# SM 18:1;O2/12:0

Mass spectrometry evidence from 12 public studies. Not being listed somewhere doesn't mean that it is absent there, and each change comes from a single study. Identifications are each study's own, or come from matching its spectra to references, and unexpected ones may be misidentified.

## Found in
• blood plasma (Homo sapiens): 4 studies
• blood serum (Homo sapiens): 2 studies
• cultured cells (Trypanosoma brucei brucei): 2 studies
• breast milk (Homo sapiens): 1 study
• spleen (Myotis lucifugus): 1 study
• spleen (Myotis lucifugus with Pseudogymnoascus destructans): 1 study
• white adipose tissue (Myotis lucifugus): 1 study

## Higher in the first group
• cultured bloodstream-form Trypanosoma brucei brucei strain 427 cells; MMV688958 (0.5 µM, 5 h) vs DMSO: 1.6× (n=4)
• human feces; colorectal cancer vs healthy controls: 3.6× (n=30)